**Proteins in serum-free conditioned medium of human HepG2 cells with and without paracetamol exposure (rows 1–281 of 1126)**

HepG2 is a human hepatoblastoma cell line widely used as a stand-in for hepatocytes. The cells released proteins into serum-free medium either without drug, during 8 h at 30 mM paracetamol (acetaminophen), or during 24 h of recovery after the drug was washed out, and the medium was concentrated on a 3 kDa filter. At high doses paracetamol is converted to a reactive metabolite that depletes glutathione and damages mitochondria, which is the basis of paracetamol-induced liver injury. This page pools all conditions to show what the medium contains overall.

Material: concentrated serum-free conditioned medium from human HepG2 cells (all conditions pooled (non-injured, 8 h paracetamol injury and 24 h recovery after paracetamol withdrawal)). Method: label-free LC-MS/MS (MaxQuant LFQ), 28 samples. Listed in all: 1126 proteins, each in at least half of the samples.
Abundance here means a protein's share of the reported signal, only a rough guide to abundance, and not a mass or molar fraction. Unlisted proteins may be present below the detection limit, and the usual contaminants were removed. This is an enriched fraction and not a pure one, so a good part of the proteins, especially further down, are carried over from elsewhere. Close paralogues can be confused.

ALB (Albumin): 8.8%; SERPINA1 (Alpha-1-antitrypsin): 6.4%; AFP (Alpha-fetoprotein): 3.6%; APOH (Beta-2-glycoprotein 1): 3%; C3 (Complement C3): 2.3%; ITIH2 (Inter-alpha-trypsin inhibitor heavy chain H2): 1.7%; AMBP (Protein AMBP): 1.5%; CST3 (Cystatin-C): 1.4%; ENO1 (Alpha-enolase): 1.3%; AGT (Angiotensinogen): 1.3%; SERPINA3 (Alpha-1-antichymotrypsin): 1.2%; A2M (Alpha-2-macroglobulin): 1.2%; C4A (Complement C4-A): 1.2%; LCN2 (Neutrophil gelatinase-associated lipocalin): 1.1%, detected in 27 of 28; EEF1A1/EEF1A1P5 (Elongation factor 1-alpha 1): 1.1%; SERPINF1 (Pigment epithelium-derived factor): 1%.
LYZ (Lysozyme C): 0.99%; PEBP1 (Phosphatidylethanolamine-binding protein 1): 0.84%; APOA1 (Apolipoprotein A-I): 0.84%; APOE (Apolipoprotein E): 0.83%; TXN (Thioredoxin): 0.81%; RBP4 (Retinol-binding protein 4): 0.8%; GAPDH (Glyceraldehyde-3-phosphate dehydrogenase): 0.78%; GPC3 (Glypican-3): 0.73%; PFN1 (Profilin-1): 0.72%; TPI1 (Triosephosphate isomerase): 0.7%; PPIA (Peptidyl-prolyl cis-trans isomerase A): 0.69%; CLU (Clusterin): 0.69%; PRDX1 (Peroxiredoxin-1): 0.69%; HSP90AB1 (Heat shock protein HSP 90-beta): 0.68%; CFL1 (Cofilin-1): 0.65%; CFB (Complement factor B): 0.63%.
FABP1 (Fatty acid-binding protein, liver): 0.56%; LDHA (L-lactate dehydrogenase A chain): 0.54%; NPM1 (Nucleophosmin): 0.53%; ALDOA (Fructose-bisphosphate aldolase A): 0.53%; ACTC1/ACTA1/ACTA2/… (Actin, alpha cardiac muscle 1): 0.51%; HP (Haptoglobin): 0.51%; HSPD1 (60 kDa heat shock protein, mitochondrial): 0.48%; SERPINC1 (Antithrombin-III): 0.47%; YWHAE (14-3-3 protein epsilon): 0.46%; SOD1 (Superoxide dismutase [Cu-Zn]): 0.44%; AZGP1 (Zinc-alpha-2-glycoprotein): 0.44%; LGALS3BP (Galectin-3-binding protein): 0.44%; YWHAZ (14-3-3 protein zeta/delta): 0.43%; NARS1 (Asparagine--tRNA ligase, cytoplasmic): 0.41%; ALDH1A1 (Aldehyde dehydrogenase 1A1): 0.38%; PRDX2 (Peroxiredoxin-2): 0.37%.
ACTN4 (Alpha-actinin-4): 0.36%; FGG (Fibrinogen gamma chain): 0.34%; VTN (Vitronectin): 0.34%; IDH1 (Isocitrate dehydrogenase [NADP] cytoplasmic): 0.33%; P4HB (Protein disulfide-isomerase): 0.32%; HSPA5 (Endoplasmic reticulum chaperone BiP): 0.31%; AHCY (Adenosylhomocysteinase): 0.3%; MDK (Midkine): 0.3%; SERPINF2 (Alpha-2-antiplasmin): 0.3%; HEL-S-103 (Heat shock 70 kDa protein 1A): 0.29%; TUBB (Tubulin beta chain): 0.28%; RPLP2 (Large ribosomal subunit protein P2): 0.28%; YWHAB (14-3-3 protein beta/alpha): 0.26%; PGC (Gastricsin): 0.26%, detected in 25 of 28; PGAM1 (Phosphoglycerate mutase 1): 0.26%; HSPE1 (10 kDa heat shock protein, mitochondrial): 0.25%.
IGFBP1 (Insulin-like growth factor-binding protein 1): 0.25%; HNRNPA2B1 (Heterogeneous nuclear ribonucleoproteins A2/B1): 0.24%; C4B (Complement C4-B): 0.24%, detected in 23 of 28; APOB (Apolipoprotein B-100): 0.24%; MDH1 (Malate dehydrogenase, cytoplasmic): 0.23%; NME2/NME2P1 (Nucleoside diphosphate kinase B): 0.23%; CPE (Carboxypeptidase E): 0.23%; A1BG (Alpha-1B-glycoprotein): 0.23%; PRDX6 (Peroxiredoxin-6): 0.23%; YWHAQ (14-3-3 protein theta): 0.23%; PGK1 (Phosphoglycerate kinase 1): 0.22%; F2 (Prothrombin): 0.22%; EEF1B2 (Elongation factor 1-beta): 0.22%; YWHAG (14-3-3 protein gamma): 0.22%; HNRNPA1/HNRNPA1L2 (Heterogeneous nuclear ribonucleoprotein A1): 0.22%; B2M (Beta-2-microglobulin): 0.22%, detected in 25 of 28.
CLIC1 (Chloride intracellular channel protein 1): 0.21%; MDH2 (Malate dehydrogenase, mitochondrial): 0.21%; NPC2 (NPC intracellular cholesterol transporter 2): 0.21%; EEF2 (Elongation factor 2): 0.21%; PKM (Pyruvate kinase PKM): 0.21%; PSAT1 (Phosphoserine aminotransferase): 0.21%; ORM1 (Alpha-1-acid glycoprotein 1): 0.21%; CTSD (Cathepsin D): 0.2%; NCL (Nucleolin): 0.2%, detected in 25 of 28; CALR (Calreticulin): 0.2%; PPIB (Peptidyl-prolyl cis-trans isomerase B): 0.19%; GDI2 (Rab GDP dissociation inhibitor beta): 0.19%; SFPQ (Splicing factor, proline- and glutamine-rich): 0.19%, detected in 25 of 28; CFI (Complement factor I): 0.18%; TKFC (Triokinase/FMN cyclase): 0.18%; CPN2 (Carboxypeptidase N subunit 2): 0.17%.
TXNDC5 (Thioredoxin domain-containing protein 5): 0.17%; PDIA3 (Protein disulfide-isomerase A3): 0.17%; IGF2 (Insulin-like growth factor 2): 0.17%, detected in 27 of 28; FGA (Fibrinogen alpha chain): 0.17%; SERPIND1 (Heparin cofactor 2): 0.16%; HNRNPD (Heterogeneous nuclear ribonucleoprotein D0): 0.16%; GDF15 (Growth/differentiation factor 15): 0.16%; PARK7 (Parkinson disease protein 7): 0.16%; H2BC4 (Histone H2B type 1-C/E/F/G/I): 0.15%, detected in 19 of 28; FASN (Fatty acid synthase): 0.15%; MATN3 (Matrilin-3): 0.15%; SERPINE1 (Plasminogen activator inhibitor 1): 0.15%; TKT (Transketolase): 0.15%; CES1 (Liver carboxylesterase 1): 0.15%; HSP90AA1 (Heat shock protein HSP 90-alpha): 0.15%; FKBP1A (Peptidyl-prolyl cis-trans isomerase FKBP1A): 0.15%.
RELN (Reelin): 0.14%; EIF5A/EIF5AL1/EIF5A2 (Eukaryotic translation initiation factor 5A-1): 0.14%; UBE2L3 (Ubiquitin-conjugating enzyme E2 L3): 0.13%, detected in 16 of 28; PROC (Vitamin K-dependent protein C): 0.13%, detected in 20 of 28; PSME2 (Proteasome activator complex subunit 2): 0.13%; GOT1 (Aspartate aminotransferase, cytoplasmic): 0.13%; TGFBI (Transforming growth factor-beta-induced protein ig-h3): 0.13%; COL18A1 (Collagen alpha-1(XVIII) chain): 0.13%; GSTO1 (Glutathione S-transferase omega-1): 0.13%; SERPINA5 (Plasma serine protease inhibitor): 0.13%; TPM3 (Tropomyosin 3): 0.13%; HNRNPC (Heterogeneous nuclear ribonucleoproteins C1/C2): 0.13%; APEX1 (DNA repair nuclease/redox regulator APEX1): 0.13%; PGD (6-phosphogluconate dehydrogenase, decarboxylating): 0.13%; FH (Fumarate hydratase, mitochondrial): 0.12%; GSR (Glutathione reductase, mitochondrial): 0.12%.
TPM4 (Tropomyosin alpha-4 chain): 0.12%; SOD2 (Superoxide dismutase [Mn], mitochondrial): 0.12%, detected in 27 of 28; UGDH (UDP-glucose 6-dehydrogenase): 0.12%; PTGES3 (Prostaglandin E synthase 3): 0.12%, detected in 27 of 28; AKR1C3 (Aldo-keto reductase family 1 member C3): 0.12%; NQO1 (NAD(P)H dehydrogenase [quinone] 1): 0.12%; EEF1D (Elongation factor 1-delta): 0.12%; RAN (GTP-binding nuclear protein Ran): 0.12%; PSMA3 (Proteasome subunit alpha type-3): 0.11%, detected in 26 of 28; CTSB (Cathepsin B): 0.11%; ITIH3 (Inter-alpha-trypsin inhibitor heavy chain H3): 0.11%, detected in 26 of 28; ADH5 (Alcohol dehydrogenase class-3): 0.11%; SERPINA6 (Corticosteroid-binding globulin): 0.11%; SET/SETSIP (Protein SET): 0.11%, detected in 23 of 28; PCBP1 (Poly(rC)-binding protein 1): 0.11%; HNRNPH1 (Heterogeneous nuclear ribonucleoprotein H): 0.11%.
FSCN1 (Fascin): 0.11%; ALDOC (Fructose-bisphosphate aldolase C): 0.11%, detected in 26 of 28; VCP (Transitional endoplasmic reticulum ATPase): 0.11%; EIF6 (Eukaryotic translation initiation factor 6): 0.11%; PDLIM1 (PDZ and LIM domain protein 1): 0.1%; ENO2 (Gamma-enolase): 0.1%, detected in 24 of 28; ATIC (Bifunctional purine biosynthesis protein ATIC): 0.1%; VIL1 (Villin-1): 0.1%; HSP90B1 (Endoplasmin): 0.1%; CPPED1 (Serine/threonine-protein phosphatase CPPED1): 0.1%; KRT8 (Keratin, type II cytoskeletal 8): 0.1%; TALDO1 (Transaldolase): 0.098%; C1S (Complement C1s subcomponent): 0.097%, detected in 26 of 28; UBA1 (Ubiquitin-like modifier-activating enzyme 1): 0.096%; STIP1 (Stress-induced-phosphoprotein 1): 0.095%; CCL20 (C-C motif chemokine 20): 0.095%.
ANP32A (Acidic leucine-rich nuclear phosphoprotein 32 family member A): 0.092%, detected in 27 of 28; YWHAH (14-3-3 protein eta): 0.092%, detected in 27 of 28; FLNB (Filamin-B): 0.09%; PDIA4 (Protein disulfide-isomerase A4): 0.09%; AKR1B10 (Aldo-keto reductase family 1 member B10): 0.09%; PDIA6 (Protein disulfide-isomerase A6): 0.09%; GLUD1/GLUD2 (Glutamate dehydrogenase 1, mitochondrial): 0.087%; PSME1 (Proteasome activator complex subunit 1): 0.087%; AKR1A1 (Aldo-keto reductase family 1 member A1): 0.086%; RPS27A (Ubiquitin-ribosomal protein eS31 fusion protein): 0.085%, detected in 27 of 28; COMT (Catechol O-methyltransferase): 0.085%, detected in 27 of 28; ACTN1 (Alpha-actinin-1): 0.084%; FABP5 (Fatty acid-binding protein 5): 0.084%; SPTAN1 (Spectrin alpha chain, non-erythrocytic 1): 0.084%; RPSA (Small ribosomal subunit protein uS2): 0.082%; XRCC5 (X-ray repair cross-complementing protein 5): 0.081%.
ARHGDIA (Rho GDP-dissociation inhibitor 1): 0.081%, detected in 22 of 28; RPLP0 (Large ribosomal subunit protein uL10): 0.081%; PCMT1 (Protein-L-isoaspartate(D-aspartate) O-methyltransferase): 0.081%; SFN (14-3-3 protein sigma): 0.08%; KRT18 (Keratin, type I cytoskeletal 18): 0.08%; PSAP (Prosaposin): 0.079%; C5 (Complement C5): 0.079%; RNASE4 (Ribonuclease 4): 0.079%; PSMA7 (Proteasome subunit alpha type-7): 0.079%; GOT2 (Aspartate aminotransferase, mitochondrial): 0.078%; PEPD (Xaa-Pro dipeptidase): 0.077%; RPS12 (Small ribosomal subunit protein eS12): 0.077%; PSMA5 (Proteasome subunit alpha type-5): 0.077%; NACA (Nascent polypeptide-associated complex subunit alpha): 0.075%, detected in 24 of 28; PRKCSH (Glucosidase 2 subunit beta): 0.075%; EIF4A1 (Eukaryotic initiation factor 4A-I): 0.075%.
SSB (Lupus La protein): 0.075%; FAH (Fumarylacetoacetase): 0.074%; PNP (Purine nucleoside phosphorylase): 0.074%; HSPA4 (Heat shock 70 kDa protein 4): 0.073%; CCN2 (CCN family member 2): 0.073%, detected in 27 of 28; PSMB1 (Proteasome subunit beta type-1): 0.073%; ESD (S-formylglutathione hydrolase): 0.072%, detected in 27 of 28; TIMP1 (Metalloproteinase inhibitor 1): 0.072%, detected in 26 of 28; CTSA (Lysosomal protective protein): 0.071%; DAG1 (Dystroglycan 1): 0.07%, detected in 26 of 28; PSPH (Phosphoserine phosphatase): 0.07%; TTR (Transthyretin): 0.07%, detected in 22 of 28; PPA1 (Inorganic pyrophosphatase): 0.07%; RPS21 (Small ribosomal subunit protein eS21): 0.069%, detected in 26 of 28; GALM (Galactose mutarotase): 0.068%; SPTBN1 (Spectrin beta chain, non-erythrocytic 1): 0.068%.
HMGB1/HMGB1P1 (High mobility group protein B1): 0.068%, detected in 26 of 28; DHRS2 (Dehydrogenase/reductase SDR family member 2, mitochondrial): 0.067%; C1QBP (Complement component 1 Q subcomponent-binding protein, mitochondrial): 0.066%, detected in 19 of 28; ANG (Angiogenin): 0.066%; CAPZB (F-actin-capping protein subunit beta): 0.066%; SERBP1 (SERPINE1 mRNA-binding protein 1): 0.066%, detected in 20 of 28; AGMAT (Guanidino acid hydrolase, mitochondrial): 0.066%, detected in 26 of 28; KYNU (Kynureninase): 0.066%; CCT5 (T-complex protein 1 subunit epsilon): 0.065%; KPNB1 (Importin subunit beta-1): 0.065%; ST13/ST13P5/ST13P4 (Hsc70-interacting protein): 0.065%; RNH1 (Ribonuclease inhibitor): 0.065%; PSMA4 (Proteasome subunit alpha type-4): 0.064%; PSMA6 (Proteasome subunit alpha type-6): 0.063%; UBE2N (Ubiquitin-conjugating enzyme E2 N): 0.063%; KRT19 (Keratin, type I cytoskeletal 19): 0.063%.
AHSA1 (Activator of 90 kDa heat shock protein ATPase homolog 1): 0.062%, detected in 22 of 28; PPIF (Peptidyl-prolyl cis-trans isomerase F, mitochondrial): 0.062%, detected in 27 of 28; ACTR3 (Actin-related protein 3): 0.062%; GGH (Gamma-glutamyl hydrolase): 0.062%; TXNDC17 (Thioredoxin domain-containing protein 17): 0.061%; PABPC1 (Polyadenylate-binding protein 1): 0.061%; CARHSP1 (Calcium-regulated heat-stable protein 1): 0.061%, detected in 27 of 28; NID1 (Nidogen-1): 0.061%; CYCS (Cytochrome c): 0.061%; C2 (Complement C2): 0.06%, detected in 23 of 28; HMGB2 (High mobility group protein B2): 0.06%, detected in 24 of 28; LASP1 (LIM and SH3 domain protein 1): 0.058%; AKR1D1 (Aldo-keto reductase family 1 member D1): 0.058%, detected in 26 of 28; YBX1 (Y-box-binding protein 1): 0.058%; NHERF1 (Na(+)/H(+) exchange regulatory cofactor NHE-RF1): 0.058%; SERPINA7 (Thyroxine-binding globulin): 0.058%, detected in 27 of 28.
ORM2 (Alpha-1-acid glycoprotein 2): 0.057%; FUS (RNA-binding protein FUS): 0.057%, detected in 25 of 28; AARS1 (Alanine--tRNA ligase, cytoplasmic): 0.057%; EEF1G (Elongation factor 1-gamma): 0.057%; HNRNPDL (Heterogeneous nuclear ribonucleoprotein D-like): 0.056%, detected in 23 of 28; SEC13 (Protein SEC13 homolog): 0.056%; FLNA (Filamin-A): 0.055%; CNDP2 (Cytosolic non-specific dipeptidase): 0.055%; XRCC6 (X-ray repair cross-complementing protein 6): 0.055%; PSMB7 (Proteasome subunit beta type-7): 0.055%, detected in 26 of 28; LAP3 (Cytosol aminopeptidase): 0.055%; CCT2 (T-complex protein 1 subunit beta): 0.054%; FDPS (Farnesyl pyrophosphate synthase): 0.054%; CSTB (Cystatin-B): 0.054%; PCNA (Proliferating cell nuclear antigen): 0.053%; DSTN (Destrin): 0.053%.
PSMA1 (Proteasome subunit alpha type-1): 0.053%; FBLN1 (Fibulin-1): 0.053%, detected in 21 of 28; LMNA (Prelamin-A/C): 0.052%, detected in 27 of 28; CTSH (Pro-cathepsin H): 0.052%, detected in 25 of 28; BCAM (Basal cell adhesion molecule): 0.051%; HPD (4-hydroxyphenylpyruvate dioxygenase): 0.051%; RBMX/RBMXL1 (RNA-binding motif protein, X chromosome): 0.05%, detected in 23 of 28; FBXO2 (F-box only protein 2): 0.05%; OLA1 (Obg-like ATPase 1): 0.05%; CAP1 (Adenylyl cyclase-associated protein 1): 0.05%; HPX (Hemopexin): 0.05%, detected in 27 of 28; QPRT (Nicotinate-nucleotide pyrophosphorylase [carboxylating]): 0.05%; RANBP1 (Ran-specific GTPase-activating protein): 0.05%, detected in 25 of 28; PA2G4 (Proliferation-associated protein 2G4): 0.05%; ARF1/ARF3 (ADP-ribosylation factor 1): 0.049%, detected in 22 of 28; PTBP1 (Polypyrimidine tract-binding protein 1): 0.049%, detected in 26 of 28.
ERP29 (Endoplasmic reticulum resident protein 29): 0.049%; DKK1 (Dickkopf-related protein 1): 0.049%, detected in 17 of 28; LAMP2 (Lysosome-associated membrane glycoprotein 2): 0.049%, detected in 27 of 28; GLO1 (Lactoylglutathione lyase): 0.048%; GLOD4 (Glyoxalase domain-containing protein 4): 0.048%; TFPI (Tissue factor pathway inhibitor): 0.048%, detected in 26 of 28; CTSC (Dipeptidyl peptidase 1): 0.048%; HBA2 (Hemoglobin alpha 2): 0.048%, detected in 23 of 28; IPO5 (Importin-5): 0.047%.

Proteins that the liver secretes into blood lead the list: albumin, alpha-1-antitrypsin, beta-2-glycoprotein 1, complement C3, angiotensinogen and apolipoproteins. Alpha-fetoprotein ranks third, in keeping with the fetal-like phenotype of this tumour line. Abundant cytosolic proteins such as alpha-enolase, GAPDH, elongation factor 1-alpha and peroxiredoxins also appear, which probably reflects release from damaged or lysed cells rather than classical secretion.